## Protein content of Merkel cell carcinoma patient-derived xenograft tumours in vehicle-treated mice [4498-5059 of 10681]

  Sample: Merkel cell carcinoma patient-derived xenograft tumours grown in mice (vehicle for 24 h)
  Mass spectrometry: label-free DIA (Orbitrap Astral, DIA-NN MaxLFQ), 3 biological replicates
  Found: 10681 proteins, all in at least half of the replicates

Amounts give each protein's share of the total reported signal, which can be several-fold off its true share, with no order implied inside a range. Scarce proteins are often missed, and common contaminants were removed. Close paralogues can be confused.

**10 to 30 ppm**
  AACS (Acetoacetyl-CoA synthetase)
  ABCA2 (ATP-binding cassette sub-family A member 2)
  ABCB9 (ABC-type oligopeptide transporter ABCB9)
  ABCD1 (ATP-binding cassette sub-family D member 1)
  ABCF3 (ATP-binding cassette sub-family F member 3)
  ADAM11 (Disintegrin and metalloproteinase domain-containing protein 11)
  ADPGK (ADP-dependent glucokinase)
  AFG2A (ATPase family gene 2 protein homolog A)
  AGPAT3 (1-acyl-sn-glycerol-3-phosphate acyltransferase gamma)
  AIF1L (Allograft inflammatory factor 1-like)
  ALAD (Delta-aminolevulinic acid dehydratase)
  ALDH1B1 (Aldehyde dehydrogenase X, mitochondrial)
  ALG2 (Alpha-1,3/1,6-mannosyltransferase ALG2)
  ALG9 (Alpha-1,2-mannosyltransferase ALG9)
  AMPD3 (AMP deaminase 3)
  AMZ2 (Archaemetzincin-2)
  ANKRD54 (Ankyrin repeat domain-containing protein 54)
  APEX2 (DNA-(apurinic or apyrimidinic site) endonuclease 2)
  ARHGEF28 (Rho guanine nucleotide exchange factor 28)
  ARHGEF6 (Rho guanine nucleotide exchange factor 6)
  ARID4A (AT-rich interactive domain-containing protein 4A)
  ARIH2 (E3 ubiquitin-protein ligase ARIH2)
  ARL15 (ADP-ribosylation factor-like protein 15)
  ARSA (Arylsulfatase A)
  ASDURF (ASNSD1 upstream open reading frame protein)
  ATAD5 (ATPase family AAA domain-containing protein 5)
  ATG16L1 (Autophagy-related protein 16-1)
  ATG4B (Cysteine protease ATG4B)
  ATP11C (Phospholipid-transporting ATPase IG)
  ATP2B2 (Plasma membrane calcium-transporting ATPase 2)
  ATP6V0D2 (V-type proton ATPase subunit d 2)
  ATP7A (Copper-transporting ATPase 1)
  ATP8A1 (Phospholipid-transporting ATPase IA)
  ATP8B2 (Phospholipid-transporting ATPase ID)
  ATXN7 (Ataxin-7)
  AVL9 (Late secretory pathway protein AVL9 homolog)
  B3GAT3 (Galactosylgalactosylxylosylprotein 3-beta-glucuronosyltransferase 3)
  B4GALT3 (Beta-1,4-galactosyltransferase 3)
  BAZ2A (Bromodomain adjacent to zinc finger domain protein 2A)
  BBX (HMG box transcription factor BBX)
  BCAR1 (Breast cancer anti-estrogen resistance protein 1)
  BCCIP (BRCA2 and CDKN1A-interacting protein)
  BCL10 (B-cell lymphoma/leukemia 10)
  BCL7B (B-cell CLL/lymphoma 7 protein family member B)
  BCS1L (Mitochondrial chaperone BCS1)
  BEND3 (BEN domain-containing protein 3)
  BICRA (BRD4-interacting chromatin-remodeling complex-associated protein)
  BLOC1S5 (Biogenesis of lysosome-related organelles complex 1 subunit 5)
  BNIP3 (BCL2/adenovirus E1B 19 kDa protein-interacting protein 3)
  BRCA1 (Breast cancer type 1 susceptibility protein)
  BRD8 (Bromodomain-containing protein 8)
  C17orf75 (Protein Njmu-R1)
  C3orf38 (Uncharacterized protein C3orf38)
  CAMK1 (Calcium/calmodulin-dependent protein kinase type 1)
  CAMKV (CaM kinase-like vesicle-associated protein)
  CANT1 (Soluble calcium-activated nucleotidase 1)
  CAPN2 (Calpain-2 catalytic subunit)
  CASP6 (Caspase-6)
  CASP7 (Caspase-7)
  CASP8AP2 (CASP8-associated protein 2)
  CASTOR2 (Cytosolic arginine sensor for mTORC1 subunit 2)
  CBL (E3 ubiquitin-protein ligase CBL)
  CBLL1 (E3 ubiquitin-protein ligase Hakai)
  CBX2 (Chromobox protein homolog 2)
  CCDC88A (Girdin)
  CCDC9 (Coiled-coil domain-containing protein 9)
  CCDC90B (Coiled-coil domain-containing protein 90B, mitochondrial)
  CCNY (Cyclin-Y)
  CCS (Copper chaperone for superoxide dismutase)
  CDC27 (Cell division cycle protein 27 homolog)
  CDC42BPB (Serine/threonine-protein kinase MRCK beta)
  CDC42BPG (Serine/threonine-protein kinase MRCK gamma)
  CDC45 (Cell division control protein 45 homolog)
  CDK5RAP2 (CDK5 regulatory subunit-associated protein 2)
  CDK8 (Cyclin-dependent kinase 8)
  CDKAL1 (Threonylcarbamoyladenosine tRNA methylthiotransferase)
  CDT1 (DNA replication factor Cdt1)
  CELSR2 (Cadherin EGF LAG seven-pass G-type receptor 2)
  CENPB (Major centromere autoantigen B)
  CEP131 (Centrosomal protein of 131 kDa)
  CEP76 (Centrosomal protein of 76 kDa)
  CGN (Cingulin)
  CHD6 (Chromodomain-helicase-DNA-binding protein 6)
  CHMP6 (Charged multivesicular body protein 6)
  CHN1 (N-chimaerin)
  CHST14 (Carbohydrate sulfotransferase 14)
  CIAO3 (Cytosolic iron-sulfur assembly component 3)
  CLEC18A (C-type lectin domain family 18 member A)
  CLIP1 (CAP-Gly domain-containing linker protein 1)
  CNN1 (Calponin-1)
  CNOT7 (CCR4-NOT transcription complex subunit 7)
  COA4 (Cytochrome c oxidase assembly factor 4 homolog, mitochondrial)
  COBL (Protein cordon-bleu)
  COG3 (Conserved oligomeric Golgi complex subunit 3)
  COG7 (Conserved oligomeric Golgi complex subunit 7)
  COG8 (Conserved oligomeric Golgi complex subunit 8)
  COL3A1 (Collagen alpha-1(III) chain)
  COMMD2 (COMM domain-containing protein 2)
  COX14 (Cytochrome c oxidase assembly protein COX14)
  COX7B (Cytochrome c oxidase subunit 7B, mitochondrial)
  CPLX2 (Complexin-2)
  CPXM1 (Probable carboxypeptidase X1)
  CRADD (Death domain-containing protein CRADD)
  CRAT (Carnitine O-acetyltransferase)
  CRELD1 (Protein disulfide isomerase CRELD1)
  CRTC3 (CREB-regulated transcription coactivator 3)
  CTH (Cystathionine gamma-lyase)
  CUEDC1 (CUE domain-containing protein 1)
  CUEDC2 (CUE domain-containing protein 2)
  CUX1 (Homeobox protein cut-like 1)
  CYP20A1 (Cytochrome P450 20A1)
  CYTH2 (Cytohesin-2)
  DCN (Decorin)
  DCTN6 (Dynactin subunit 6)
  DDX11 (ATP-dependent DNA helicase DDX11)
  DDX28 (Probable ATP-dependent RNA helicase DDX28)
  DENND4C (DENN domain-containing protein 4C)
  DFFB (DNA fragmentation factor subunit beta)
  DMD (Dystrophin)
  DNAAF5 (Dynein axonemal assembly factor 5)
  DNASE2 (Deoxyribonuclease-2-alpha)
  DNLZ (DNL-type zinc finger protein)
  DNPEP (Aspartyl aminopeptidase)
  DPH5 (Diphthine methyl ester synthase)
  DPH6 (Diphthine--ammonia ligase)
  DPH7 (Diphthine methyltransferase)
  DPY19L1 (Protein C-mannosyl-transferase DPY19L1)
  DPYD (Dihydropyrimidine dehydrogenase [NADP(+)])
  DSTYK (Dual serine/threonine and tyrosine protein kinase)
  DTL (Denticleless protein homolog)
  DYNC2H1 (Cytoplasmic dynein 2 heavy chain 1)
  EAF2 (ELL-associated factor 2)
  EARS2 (Nondiscriminating glutamyl-tRNA synthetase EARS2, mitochondrial)
  EEF2K (Eukaryotic elongation factor 2 kinase)
  EFEMP1 (EGF-containing fibulin-like extracellular matrix protein 1)
  EHBP1 (EH domain-binding protein 1)
  ELAC2 (Zinc phosphodiesterase ELAC protein 2)
  ELMO1 (Engulfment and cell motility protein 1)
  ELP4 (Elongator complex protein 4)
  EMC3 (ER membrane protein complex subunit 3)
  EMC4 (ER membrane protein complex subunit 4)
  EML5 (Echinoderm microtubule-associated protein-like 5)
  ENTPD6 (Ectonucleoside triphosphate diphosphohydrolase 6)
  EPS8L2 (Epidermal growth factor receptor kinase substrate 8-like protein 2)
  ERAL1 (GTPase Era, mitochondrial)
  ERAP1 (Endoplasmic reticulum aminopeptidase 1)
  ERCC3 (General transcription and DNA repair factor IIH helicase/translocase subunit XPB)
  ERLIN1 (Erlin-1)
  EXOC3L4 (Exocyst complex component 3-like protein 4)
  EXOC6B (Exocyst complex component 6B)
  FAM184B (Protein FAM184B)
  FAR1 (Fatty acyl-CoA reductase 1)
  FASTKD2 (FAST kinase domain-containing protein 2, mitochondrial)
  FLCN (Folliculin)
  FLOT2 (Flotillin-2)
  FNBP4 (Formin-binding protein 4)
  FOXP1 (Forkhead box protein P1)
  FOXRED2 (FAD-dependent oxidoreductase domain-containing protein 2)
  FPGT (Fucose-1-phosphate guanylyltransferase)
  FRY (Protein furry homolog)
  FXN (Frataxin, mitochondrial)
  FYN (Tyrosine-protein kinase Fyn)
  GAK (Cyclin-G-associated kinase)
  GALNS (N-acetylgalactosamine-6-sulfatase)
  GALNT2 (Polypeptide N-acetylgalactosaminyltransferase 2)
  GCLC (Glutamate--cysteine ligase catalytic subunit)
  GDPD5 (Glycerophosphodiester phosphodiesterase domain-containing protein 5)
  GDPGP1 (GDP-D-glucose phosphorylase 1)
  GEMIN8 (Gem-associated protein 8)
  GID8 (Glucose-induced degradation protein 8 homolog)
  GINS1 (DNA replication complex GINS protein PSF1)
  GINS4 (DNA replication complex GINS protein SLD5)
  GLE1 (mRNA export factor GLE1)
  GLTP (Glycolipid transfer protein)
  GMEB2 (Glucocorticoid modulatory element-binding protein 2)
  GNPDA2 (Glucosamine-6-phosphate deaminase 2)
  GOLGA7 (Golgin subfamily A member 7)
  GPC6 (Glypican-6)
  GPD1 (Glycerol-3-phosphate dehydrogenase [NAD(+)], cytoplasmic)
  GPR107 (Protein GPR107)
  GPRC5B (G-protein coupled receptor family C group 5 member B)
  GPRIN3 (G protein-regulated inducer of neurite outgrowth 3)
  GPX3 (Glutathione peroxidase 3)
  GTDC1 (tRNA-queuosine alpha-mannosyltransferase)
  GTF2H1 (General transcription factor IIH subunit 1)
  GTPBP10 (GTP-binding protein 10)
  GTPBP6 (Putative GTP-binding protein 6)
  GTSE1 (G2 and S phase-expressed protein 1)
  HARS2 (Histidine--tRNA ligase, mitochondrial)
  HAUS5 (HAUS augmin-like complex subunit 5)
  HDAC5 (Histone deacetylase 5)
  HEATR3 (HEAT repeat-containing protein 3)
  HERC2 (E3 ubiquitin-protein ligase HERC2)
  HERPUD1 (Homocysteine-responsive endoplasmic reticulum-resident ubiquitin-like domain member 1 protein)
  HES6 (Transcription cofactor HES-6)
  HIP1R (Huntingtin-interacting protein 1-related protein)
  HIRA (Protein HIRA)
  HJURP (Holliday junction recognition protein)
  HOMER3 (Homer protein homolog 3)
  HOXD9 (Homeobox protein Hox-D9)
  HS1BP3 (HCLS1-binding protein 3)
  HSPA13 (Heat shock 70 kDa protein 13)
  IFT140 (Intraflagellar transport protein 140 homolog)
  IKBIP (Inhibitor of nuclear factor kappa-B kinase-interacting protein)
  INTS8 (Integrator complex subunit 8)
  IQGAP2 (Ras GTPase-activating-like protein IQGAP2)
  ISCA2 (Iron-sulfur cluster assembly 2 homolog, mitochondrial)
  ISL1 (Insulin gene enhancer protein ISL-1)
  ITGAX (Integrin alpha-X)
  ITGB2 (Integrin beta-2)
  ITPR1 (Inositol 1,4,5-trisphosphate-gated calcium channel ITPR1)
  JADE1 (Protein Jade-1)
  JADE3 (Protein Jade-3)
  JUND (Transcription factor JunD)
  KANK2 (KN motif and ankyrin repeat domain-containing protein 2)
  KANSL2 (KAT8 regulatory NSL complex subunit 2)
  KANSL3 (KAT8 regulatory NSL complex subunit 3)
  KATNB1 (Katanin p80 WD40 repeat-containing subunit B1)
  KCTD15 (BTB/POZ domain-containing protein KCTD15)
  KCTD3 (BTB/POZ domain-containing protein KCTD3)
  KDM5B (Lysine-specific demethylase 5B)
  KIT (Mast/stem cell growth factor receptor Kit)
  KLF16 (Krueppel-like factor 16)
  KNSTRN (Small kinetochore-associated protein)
  KPNA1 (Importin subunit alpha-5)
  KYAT1 (Kynurenine--oxoglutarate transaminase 1)
  L3MBTL4 (Lethal(3)malignant brain tumor-like protein 4)
  LAMA2 (Laminin subunit alpha-2)
  LAMTOR2 (Ragulator complex protein LAMTOR2)
  LARP4 (La-related protein 4)
  LHFPL4 (LHFPL tetraspan subfamily member 4 protein)
  LHX3 (LIM/homeobox protein Lhx3)
  LRCH3 (DISP complex protein LRCH3)
  LRRC15 (Leucine-rich repeat-containing protein 15)
  LRRC41 (Leucine-rich repeat-containing protein 41)
  LRRFIP1 (Leucine-rich repeat flightless-interacting protein 1)
  LSAMP (Limbic system-associated membrane protein)
  LSP1 (Lymphocyte-specific protein 1)
  MAFG (Transcription factor MafG)
  MAPK8IP3 (C-Jun-amino-terminal kinase-interacting protein 3)
  MAPKAPK5 (MAP kinase-activated protein kinase 5)
  MCAM (Cell surface glycoprotein MUC18)
  MCM3AP (Germinal-center associated nuclear protein)
  ME3 (NADP-dependent malic enzyme, mitochondrial)
  MED11 (Mediator of RNA polymerase II transcription subunit 11)
  MED12 (Mediator of RNA polymerase II transcription subunit 12)
  MED19 (Mediator of RNA polymerase II transcription subunit 19)
  MED25 (Mediator of RNA polymerase II transcription subunit 25)
  MEIS1 (Homeobox protein Meis1)
  METTL13 (eEF1A lysine and N-terminal methyltransferase)
  MIA2 (Melanoma inhibitory activity protein 2)
  MMGT1 (ER membrane protein complex subunit 5)
  MRNIP (MRN complex-interacting protein)
  MRPL16 (Large ribosomal subunit protein uL16m)
  MRPL33 (Large ribosomal subunit protein bL33m)
  MRPL4 (Large ribosomal subunit protein uL4m)
  MRPL48 (Large ribosomal subunit protein mL48)
  MRPS11 (Small ribosomal subunit protein uS11m)
  MRPS35 (Small ribosomal subunit protein mS35)
  MRTFB (Myocardin-related transcription factor B)
  MSL1 (Male-specific lethal 1 homolog)
  MT-CO3 (Cytochrome c oxidase subunit 3)
  MTCL1 (Microtubule cross-linking factor 1)
  MTHFSD (Methenyltetrahydrofolate synthase domain-containing protein)
  MTMR10 (Myotubularin-related protein 10)
  MTO1 (5-taurinomethyluridine-[tRNA] synthase subunit MTO1, mitochondrial)
  MYBPC2 (Myosin-binding protein C, fast-type)
  MYH7 (Myosin-7)
  MYO7A (Unconventional myosin-VIIa)
  MYO9B (Unconventional myosin-IXb)
  N4BP1 (NEDD4-binding protein 1)
  NAA16 (N-alpha-acetyltransferase 16, NatA auxiliary subunit)
  NAA20 (N-alpha-acetyltransferase 20)
  NAB2 (NGFI-A-binding protein 2)
  NADK2 (NAD kinase 2, mitochondrial)
  NAP1L5 (Nucleosome assembly protein 1-like 5)
  NCOA1 (Nuclear receptor coactivator 1)
  NCOA2 (Nuclear receptor coactivator 2)
  NDUFAF1 (Complex I intermediate-associated protein 30, mitochondrial)
  NECAP2 (Adaptin ear-binding coat-associated protein 2)
  NECTIN1 (Nectin-1)
  NEU1 (Sialidase-1)
  NFAT5 (Nuclear factor of activated T-cells 5)
  NGFR (Tumor necrosis factor receptor superfamily member 16)
  NME7 (Nucleoside diphosphate kinase homolog 7)
  NOA1 (Nitric oxide-associated protein 1)
  NOM1 (Nucleolar MIF4G domain-containing protein 1)
  NPAS2 (Neuronal PAS domain-containing protein 2)
  NPAT (Protein NPAT)
  NPEPL1 (Probable aminopeptidase NPEPL1)
  NR2C2 (Nuclear receptor subfamily 2 group C member 2)
  NRAS (GTPase NRas)
  NRGN (Neurogranin)
  NSRP1 (Nuclear speckle splicing regulatory protein 1)
  NTMT1 (N-terminal Xaa-Pro-Lys N-methyltransferase 1)
  NTRK1 (High affinity nerve growth factor receptor)
  NUB1 (NEDD8 ultimate buster 1)
  NUDT12 (NAD-capped RNA hydrolase NUDT12)
  NUDT19 (Acyl-coenzyme A diphosphatase NUDT19)
  NUMB (Protein numb homolog)
  NXPH4 (Neurexophilin-4)
  OBSL1 (Obscurin-like protein 1)
  OPA3 (Optic atrophy 3 protein)
  OS9 (Protein OS-9)
  OSBPL2 (Oxysterol-binding protein-related protein 2)
  OTUD4 (OTU domain-containing protein 4)
  OVCA2 (Esterase OVCA2)
  OXNAD1 (Oxidoreductase NAD-binding domain-containing protein 1)
  P3H3 (Prolyl 3-hydroxylase 3)
  PAK4 (Serine/threonine-protein kinase PAK 4)
  PAN2 (PAN2-PAN3 deadenylation complex catalytic subunit PAN2)
  PARS2 (Probable proline--tRNA ligase, mitochondrial)
  PBK (Lymphokine-activated killer T-cell-originated protein kinase)
  PBXIP1 (Pre-B-cell leukemia transcription factor-interacting protein 1)
  PCBD2 (Pterin-4-alpha-carbinolamine dehydratase 2)
  PCCA (Propionyl-CoA carboxylase alpha chain, mitochondrial)
  PCCB (Propionyl-CoA carboxylase beta chain, mitochondrial)
  PCK1 (Phosphoenolpyruvate carboxykinase, cytosolic [GTP])
  PCLAF (PCNA-associated factor)
  PCSK1N (ProSAAS)
  PDE6D (Retinal rod rhodopsin-sensitive cGMP 3',5'-cyclic phosphodiesterase subunit delta)
  PDPK1 (3-phosphoinositide-dependent protein kinase 1)
  PEX16 (Peroxisomal membrane protein PEX16)
  PEX19 (Peroxisomal biogenesis factor 19)
  PFDN4 (Prefoldin subunit 4)
  PFKFB2 (6-phosphofructo-2-kinase/fructose-2,6-bisphosphatase 2)
  PGAP1 (GPI inositol-deacylase)
  PGGT1B (Geranylgeranyl transferase type-1 subunit beta)
  PGM2L1 (Glucose 1,6-bisphosphate synthase)
  PHF20L1 (PHD finger protein 20-like protein 1)
  PHRF1 (PHD and RING finger domain-containing protein 1)
  PIK3C3 (Phosphatidylinositol 3-kinase catalytic subunit type 3)
  PIK3R2 (Phosphatidylinositol 3-kinase regulatory subunit beta)
  PIMREG (Protein PIMREG)
  PIP4P1 (Type 1 phosphatidylinositol 4,5-bisphosphate 4-phosphatase)
  PIP5K1A (Phosphatidylinositol 4-phosphate 5-kinase type-1 alpha)
  PKN2 (Serine/threonine-protein kinase N2)
  PKP4 (Plakophilin-4)
  PLAT (Tissue-type plasminogen activator)
  PLCH2 (1-phosphatidylinositol 4,5-bisphosphate phosphodiesterase eta-2)
  PLEKHA5 (Pleckstrin homology domain-containing family A member 5)
  PLEKHF1 (Pleckstrin homology domain-containing family F member 1)
  PNISR (Arginine/serine-rich protein PNISR)
  POGK (Pogo transposable element with KRAB domain)
  POGLUT2 (Protein O-glucosyltransferase 2)
  POLG2 (DNA polymerase subunit gamma-2)
  POLR2K (DNA-directed RNA polymerases I, II, and III subunit RPABC4)
  POLR3E (DNA-directed RNA polymerase III subunit RPC5)
  POP5 (Ribonuclease P/MRP protein subunit POP5)
  POU2F1 (POU domain, class 2, transcription factor 1)
  PPOX (Protoporphyrinogen oxidase)
  PPP1CC (Serine/threonine-protein phosphatase PP1-gamma catalytic subunit)
  PPP1R11 (E3 ubiquitin-protein ligase PPP1R11)
  PPP1R13B (Apoptosis-stimulating of p53 protein 1)
  PPP6R2 (Serine/threonine-protein phosphatase 6 regulatory subunit 2)
  PRAF2 (PRA1 family protein 2)
  PRMT6 (Protein arginine N-methyltransferase 6)
  PRORP (Mitochondrial ribonuclease P catalytic subunit)
  PRPF18 (Pre-mRNA-splicing factor 18)
  PRR12 (Proline-rich protein 12)
  PRR14L (Protein PRR14L)
  PRSS8 (Prostasin)
  PSTPIP1 (Proline-serine-threonine phosphatase-interacting protein 1)
  PTGIS (Prostacyclin synthase)
  PVR (Poliovirus receptor)
  PYDC1 (Pyrin domain-containing protein 1)
  RAB13 (Ras-related protein Rab-13)
  RAB24 (Ras-related protein Rab-24)
  RAB4A (Ras-related protein Rab-4A)
  RABGAP1 (Rab GTPase-activating protein 1)
  RAD17 (Cell cycle checkpoint protein RAD17)
  RAD51AP1 (RAD51-associated protein 1)
  RAF1 (RAF proto-oncogene serine/threonine-protein kinase)
  RALGAPA1 (Ral GTPase-activating protein subunit alpha-1)
  RALGAPA2 (Ral GTPase-activating protein subunit alpha-2)
  RANBP10 (Ran-binding protein 10)
  RANBP6 (Ran-binding protein 6)
  RAP1GAP2 (Rap1 GTPase-activating protein 2)
  RAP2A (Ras-related protein Rap-2a)
  RAP2C (Ras-related protein Rap-2c)
  RAPGEF2 (Rap guanine nucleotide exchange factor 2)
  RARS2 (Probable arginine--tRNA ligase, mitochondrial)
  RASAL1 (RasGAP-activating-like protein 1)
  RB1 (Retinoblastoma-associated protein)
  RBIS (Ribosomal biogenesis factor)
  RBM4B (RNA-binding protein 4B)
  RBP1 (Retinol-binding protein 1)
  RECQL4 (ATP-dependent DNA helicase Q4)
  RHBDF1 (Inactive rhomboid protein 1)
  RICTOR (Rapamycin-insensitive companion of mTOR)
  RIN1 (Ras and Rab interactor 1)
  RIOK1 (Serine/threonine-protein kinase RIO1)
  RIOX2 (Ribosomal oxygenase 2)
  RMDN3 (Regulator of microtubule dynamics protein 3)
  RNPC3 (RNA-binding region-containing protein 3)
  ROBO2 (Roundabout homolog 2)
  ROCK1 (Rho-associated protein kinase 1)
  ROGDI (Protein rogdi homolog)
  RPAIN (RPA-interacting protein)
  RPAP2 (Putative RNA polymerase II subunit B1 CTD phosphatase RPAP2)
  RPL22L1 (Ribosomal protein eL22-like)
  RPP14 (Ribonuclease P protein subunit p14)
  RPS19BP1 (Active regulator of SIRT1)
  RREB1 (Ras-responsive element-binding protein 1)
  RSRC1 (Serine/Arginine-related protein 53)
  RUFY3 (Protein RUFY3)
  RUSF1 (RUS family member 1)
  RWDD4 (RWD domain-containing protein 4)
  S100A2 (Protein S100-A2)
  SAC3D1 (SAC3 domain-containing protein 1)
  SACS (Sacsin)
  SATB2 (DNA-binding protein SATB2)
  SBF2 (Myotubularin-related protein 13)
  SCAP (Sterol regulatory element-binding protein cleavage-activating protein)
  SCYL2 (SCY1-like protein 2)
  SELENOM (Selenoprotein M)
  SELENON (Selenoprotein N)
  SEZ6 (Seizure protein 6 homolog)
  SH2B1 (SH2B adapter protein 1)
  SHC1 (SHC-transforming protein 1)
  SHOC2 (Leucine-rich repeat protein SHOC-2)
  SIN3B (Paired amphipathic helix protein Sin3b)
  SINHCAF (SIN3-HDAC complex-associated factor)
  SIPA1L1 (Signal-induced proliferation-associated 1-like protein 1)
  SIRT1 (NAD-dependent protein deacetylase sirtuin-1)
  SIRT2 (NAD-dependent protein deacetylase sirtuin-2)
  SLAIN2 (SLAIN motif-containing protein 2)
  SLC12A7 (Solute carrier family 12 member 7)
  SLC17A6 (Vesicular glutamate transporter 2)
  SLC1A4 (Neutral amino acid transporter A)
  SLC20A1 (Sodium-dependent phosphate transporter 1)
  SLC25A15 (Mitochondrial ornithine transporter 1)
  SLC31A1 (High affinity copper uptake protein 1)
  SLC33A1 (Acetyl-coenzyme A transporter 1)
  SLC44A2 (Choline transporter-like protein 2)
  SLC4A1 (Band 3 anion transport protein)
  SMAD5 (Mothers against decapentaplegic homolog 5)
  SMARCAL1 (SWI/SNF-related matrix-associated actin-dependent regulator of chromatin subfamily A-like protein 1)
  SMYD2 (N-lysine methyltransferase SMYD2)
  SNAP23 (Synaptosomal-associated protein 23)
  SNX17 (Sorting nexin-17)
  SP2 (Transcription factor Sp2)
  SPARC (SPARC)
  SPAST (Spastin)
  SPIN1 (Spindlin-1)
  SPPL2B (Signal peptide peptidase-like 2B)
  SPTBN4 (Spectrin beta chain, non-erythrocytic 4)
  SPTY2D1 (Protein SPT2 homolog)
  SRA1 (Steroid receptor RNA activator 1)
  SRC (Proto-oncogene tyrosine-protein kinase Src)
  SS18L1 (Calcium-responsive transactivator)
  SSH3 (Protein phosphatase Slingshot homolog 3)
  ST7 (Suppressor of tumorigenicity 7 protein)
  STAB1 (Stabilin-1)
  STC2 (Stanniocalcin-2)
  STEEP1 (STING ER exit protein)
  STIM2 (Stromal interaction molecule 2)
  STK4 (Serine/threonine-protein kinase 4)
  STX17 (Syntaxin-17)
  STX5 (Syntaxin-5)
  STX6 (Syntaxin-6)
  SURF1 (Surfeit locus protein 1)
  SVIP (Small VCP/p97-interacting protein)
  SYNRG (Synergin gamma)
  TACC3 (Transforming acidic coiled-coil-containing protein 3)
  TAF2 (Transcription initiation factor TFIID subunit 2)
  TAOK1 (Serine/threonine-protein kinase TAO1)
  TATDN1 (Deoxyribonuclease TATDN1)
  TBC1D17 (TBC1 domain family member 17)
  TCEA3 (Transcription elongation factor A protein 3)
  TCIRG1 (V-type proton ATPase 116 kDa subunit a 3)
  TDP1 (Tyrosyl-DNA phosphodiesterase 1)
  TDP2 (Tyrosyl-DNA phosphodiesterase 2)
  TDRD7 (Tudor domain-containing protein 7)
  TENM3 (Teneurin-3)
  TFAP2E (Transcription factor AP-2-epsilon)
  TGFBI (Transforming growth factor-beta-induced protein ig-h3)
  THOC7 (THO complex subunit 7)
  THTPA (Thiamine-triphosphatase)
  THUMPD2 (U6 snRNA (guanine-N(2))-methyltransferase THUMPD2)
  TIAM1 (Rho guanine nucleotide exchange factor TIAM1)
  TMCO1 (Calcium load-activated calcium channel)
  TMEM185B (Transmembrane protein 185B)
  TMEM65 (Transmembrane protein 65)
  TMEM94 (Transmembrane protein 94)
  TNK1 (Non-receptor tyrosine-protein kinase TNK1)
  TNRC6B (Trinucleotide repeat-containing gene 6B protein)
  TOE1 (Target of EGR1 protein 1)
  TOM1L2 (TOM1-like protein 2)
  TOP3B (DNA topoisomerase 3-beta-1)
  TP53INP2 (Tumor protein p53-inducible nuclear protein 2)
  TPPP (Tubulin polymerization-promoting protein)
  TRAPPC1 (Trafficking protein particle complex subunit 1)
  TRIAP1 (TP53-regulated inhibitor of apoptosis 1)
  TRIM36 (E3 ubiquitin-protein ligase TRIM36)
  TRIM4 (E3 ubiquitin-protein ligase TRIM4)
  TRIM65 (E3 ubiquitin-protein ligase TRIM65)
  TRIP11 (Thyroid receptor-interacting protein 11)
  TRMT11 (tRNA (guanine(10)-N(2))-methyltransferase TRMT11)
  TRMT61A (tRNA (adenine(58)-N(1))-methyltransferase catalytic subunit TRMT61A)
  TRMU (Mitochondrial tRNA-specific 2-thiouridylase 1)
  TSC22D1 (TSC22 domain family protein 1)
  TSR1 (Pre-rRNA-processing protein TSR1 homolog)
  TSR2 (Pre-rRNA-processing protein TSR2 homolog)
  TTC9 (Tetratricopeptide repeat protein 9A)
  TXNDC16 (Thioredoxin domain-containing protein 16)
  UBAP2 (Ubiquitin-associated protein 2)
  UBE2D4 (Ubiquitin-conjugating enzyme E2 D4)
  UBE3D (E3 ubiquitin-protein ligase E3D)
  UBQLN2 (Ubiquilin-2)
  UBXN6 (UBX domain-containing protein 6)
  ULK3 (Serine/threonine-protein kinase ULK3)
  UNC13B (Protein unc-13 homolog B)
  UNK (RING finger protein unkempt homolog)
  UPF3B (Regulator of nonsense transcripts 3B)
  URB1 (Nucleolar pre-ribosomal-associated protein 1)
  URI1 (Unconventional prefoldin RPB5 interactor 1)
  USE1 (Vesicle transport protein USE1)
  USP11 (Ubiquitin carboxyl-terminal hydrolase 11)
  USP30 (Ubiquitin carboxyl-terminal hydrolase 30)
  USP47 (Ubiquitin carboxyl-terminal hydrolase 47)
  USP8 (Ubiquitin carboxyl-terminal hydrolase 8)
  VAMP7 (Vesicle-associated membrane protein 7)
  VAMP8 (Vesicle-associated membrane protein 8)
  VANGL2 (Vang-like protein 2)
  VAV1 (Proto-oncogene vav)
  VMA12 (Vacuolar ATPase assembly protein VMA12)
  VMA21 (Vacuolar ATPase assembly integral membrane protein VMA21)
  VPS13C (Intermembrane lipid transfer protein VPS13C)
  VPS37A (Vacuolar protein sorting-associated protein 37A)
  VPS72 (Vacuolar protein sorting-associated protein 72 homolog)
  WASL (Actin nucleation-promoting factor WASL)
  WDR4 (tRNA (guanine-N(7)-)-methyltransferase non-catalytic subunit WDR4)
  WDR74 (WD repeat-containing protein 74)
  WIPF2 (WAS/WASL-interacting protein family member 2)
  WNT5A (Protein Wnt-5a)
  WWC3 (Protein WWC3)
  XPNPEP3 (Xaa-Pro aminopeptidase 3)
  YARS2 (Tyrosine--tRNA ligase, mitochondrial)
  YIPF3 (Protein YIPF3)
  ZBTB7A (Zinc finger and BTB domain-containing protein 7A)
  ZBTB7B (Zinc finger and BTB domain-containing protein 7B)
  ZFP37 (Zinc finger protein 37 homolog)
  ZKSCAN8 (Zinc finger protein with KRAB and SCAN domains 8)
  ZNF189 (Zinc finger protein 189)
  ZNF316 (Zinc finger protein 316)
  ZNF358 (Zinc finger protein 358)
  ZNF460 (Zinc finger protein 460)
  ZNF512B (Zinc finger protein 512B)
  ZNF581 (Zinc finger protein 581)
  ZNF609 (Zinc finger protein 609)
  ZNF628 (Zinc finger protein 628)
  ZNF723 (Zinc finger protein 723)
  ZNF737 (Zinc finger protein 737)
  ZNF740 (Zinc finger protein 740)
  ZNF761 (Zinc finger protein 761)
  ZNF768 (Zinc finger protein 768)
  ZNF830 (Zinc finger protein 830)
  ZNHIT6 (Box C/D snoRNA protein 1)
  ZNRD2 (Protein ZNRD2)
  ZSCAN22 (Zinc finger and SCAN domain-containing protein 22)
  ZSWIM8 (Zinc finger SWIM domain-containing protein 8)